## Rbm15 (RNA-binding protein 15) in Rattus norvegicus

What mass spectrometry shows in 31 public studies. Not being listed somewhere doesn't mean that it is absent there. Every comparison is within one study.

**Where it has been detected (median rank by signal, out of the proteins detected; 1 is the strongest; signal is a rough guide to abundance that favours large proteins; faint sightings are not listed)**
- NR8383 cells [#530 of 6000 (1 study)]
- R28 cells [#580 of 4200 (1 study)]
- INS-1 cells [#1400 of 5000 (1 study)]
- atrial cardiomyocytes [#1400 of 4400 (1 study)]
- heart primordium [#2200 of 7200 (1 study)]
- heart [#2100 of 6400 (3 studies, 1300 to 3000)]
- primitive heart tube [#2200 of 7100 (1 study)]
- thymus [#1700 of 3800 (1 study)]
- ovary [#1400 of 2400 (1 study)]
- INS-1E cells [#2900 of 10000 (1 study)]
- oligodendrocyte precursor cells [#1900 of 3400 (1 study)]
- spermatids [#2100 of 4200 (1 study)]
- liver [#2400 of 5200 (2 studies, 1800 to 3000)]
- PC12 cells [#2000 of 3600 (1 study)]
- Sertoli cells [#2300 of 4400 (1 study)]
- spermatocytes [#2300 of 4300 (1 study)]
- cardiomyocytes [#2700 of 5500 (1 study)]
- neurointermediate lobe of pituitary [#3100 of 7000 (1 study)]
- hippocampus [#3400 of 8000 (3 studies, 3300 to 4000)]
- cortical neurons [#2600 of 4700 (1 study)]
- glomerulus [#3200 of 6200 (1 study)]
- testis [#3100 of 5600 (1 study)]
- astrocytes [#2600 of 3700 (1 study)]
- kidney tubules [#3600 of 5900 (1 study)]
- bone marrow mesenchymal stromal cells [#4100 of 7300 (1 study)]
- right atrium [#3600 of 5700 (1 study)]
- lung [#4200 of 7600 (2 studies, 3600 to 4900)]
- frontal cortex [#4000 of 6700 (1 study)]
- right ventricle [#3600 of 5300 (1 study)]
- left atrium [#3900 of 5600 (1 study)]
- cultured neuronal cells [#4300 of 6300 (1 study)]

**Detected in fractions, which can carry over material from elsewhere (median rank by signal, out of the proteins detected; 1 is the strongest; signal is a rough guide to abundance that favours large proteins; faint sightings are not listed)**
- INS-1E cells, nucleus [#1200 of 9300 (1 study)]
- INS-1E cells, membranes [#1900 of 9300 (1 study)]

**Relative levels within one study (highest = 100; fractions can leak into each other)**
- fractions of INS-1E cells: nucleus 100, membranes 35, whole 21, cytoplasm 4

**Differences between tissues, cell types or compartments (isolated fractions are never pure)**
- Rattus norvegicus INS-1E cells; cytoplasm vs total lysate: 8.5x lower (n=3)
- Rattus norvegicus INS-1E cells; nucleus vs total lysate: 4.6x higher (n=3)

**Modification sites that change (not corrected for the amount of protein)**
- S291 phosphorylation (M0R3Z8): differentiated rat L6 myotubes; hyperosmotic stress vs untreated: 1.7x lower (n=3)
- S655 phosphorylation (M0R3Z8): rat cardiac cells in an in vitro model of myocardial hypertrophy and fibrosis; myocardial hypertrophy and fibrosis model vs control: 2.2x higher (n=3)